# Gallus gallus Uncharacterized protein (ZNF384)

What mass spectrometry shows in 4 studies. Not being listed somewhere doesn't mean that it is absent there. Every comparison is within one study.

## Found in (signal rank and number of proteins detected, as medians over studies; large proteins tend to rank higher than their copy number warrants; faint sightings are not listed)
bursa of Fabricius (Gallus gallus with Reticuloendotheliosis virus) — #2000 of 5600 (1 study)
DT40 cells — #3100 of 6100 (1 study)
chondrogenic micromass culture — #3700 of 5900 (1 study)

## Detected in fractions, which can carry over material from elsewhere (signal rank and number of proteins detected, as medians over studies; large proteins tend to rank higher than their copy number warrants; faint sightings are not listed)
DT40 cells, chromatin — #1400 of 5700 (1 study)

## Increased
chondrogenic micromass cultures from chicken embryonic limb bud chondroprogenitor cells; day 6 vs day 1 of chondrogenic culture: 2-fold (n=3)